Title: CDC4 – Cell division control protein 4 in Saccharomyces cerevisiae

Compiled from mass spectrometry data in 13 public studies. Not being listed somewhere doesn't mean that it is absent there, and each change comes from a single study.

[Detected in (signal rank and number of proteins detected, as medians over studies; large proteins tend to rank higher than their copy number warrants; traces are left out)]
• cultured cells: rank 2600 of 4100 (7 studies, 640 to 2900)

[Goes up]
• 2 h recovery vs YPE growth, wild type, in Saccharomyces cerevisiae cells: 2.5x (n=3)

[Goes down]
• tunicamycin (4 h) vs untreated, in wild-type Saccharomyces cerevisiae cells grown in SCD medium: 2.5x (n=4)
• 2 h glycerol at 37°C vs glucose, wild type, in Saccharomyces cerevisiae BY4741 cells: 3.9x (n=4)
• 8 mM DTT (2 h) vs untreated, in whole-cell homogenate of Saccharomyces cerevisiae (strain SSY122) cells grown in SCD medium: quantified only in untreated (n=3)

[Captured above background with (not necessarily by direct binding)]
• GFP-Sgt1 pull-down vs GFP alone, at 30 °C, in anti-GFP pull-downs from Saccharomyces cerevisiae cells expressing GFP or GFP-Sgt1: 4.6x (n=4)
• GFP-Sgt1 pull-down vs GFP alone, after heat shock at 42 °C for 30 min, in anti-GFP pull-downs from Saccharomyces cerevisiae cells expressing GFP or GFP-Sgt1: 3.3x (n=4)

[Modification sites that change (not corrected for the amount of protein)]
• S71 phosphorylation (P07834): nitrogen starvation vs exponential growth, wild type, in Saccharomyces cerevisiae wild-type cells grown in synthetic dextrose complete medium: 1.5x lower (n=6)